**Kryptolebias marmoratus heterogeneous nuclear ribonucleoprotein A0-like (XP_017273011.1)**

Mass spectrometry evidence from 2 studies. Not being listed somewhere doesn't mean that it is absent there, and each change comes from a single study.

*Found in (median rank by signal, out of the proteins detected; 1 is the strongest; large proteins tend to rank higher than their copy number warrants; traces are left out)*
- brain  rank 370 of 810 (1 study)
- forebrain  rank 480 of 1200 (1 study)
- liver  rank 540 of 800 (1 study)